Rattus norvegicus Dctpp1 dCTP pyrophosphatase 1 [Q91VC0]

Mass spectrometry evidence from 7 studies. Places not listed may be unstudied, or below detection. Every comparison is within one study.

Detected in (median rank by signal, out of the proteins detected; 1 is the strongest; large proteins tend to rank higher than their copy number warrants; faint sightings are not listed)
spermatids	#1200 of 4200 (1 study)
testis	#1500 of 4200 (2 studies, 1200 to 1700)
astrocytes	#1500 of 3700 (1 study)
spermatocytes	#1900 of 4300 (1 study)
PC12 cells	#1800 of 3700 (2 studies, 1300 to 2300)
primitive heart tube	#2800 of 7100 (1 study)
heart primordium	#3000 of 7200 (1 study)

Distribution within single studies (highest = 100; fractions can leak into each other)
testis 100, lung 2

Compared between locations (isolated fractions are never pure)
testis vs kidney [Rattus norvegicus]: quantified only in testis (n=4)